Title: FAM169A – Uncharacterized protein in Gallus gallus

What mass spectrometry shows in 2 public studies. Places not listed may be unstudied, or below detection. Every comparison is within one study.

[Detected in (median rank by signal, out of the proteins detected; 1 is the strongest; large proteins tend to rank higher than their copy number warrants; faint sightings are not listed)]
- brain: #1500 of 6300 (1 study)
- chondrogenic micromass culture: #1900 of 5900 (1 study)

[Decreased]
- chondrogenic micromass cultures from chicken embryonic limb bud chondroprogenitor cells | day 15 vs day 1 of chondrogenic culture | 2.5-fold (n=3)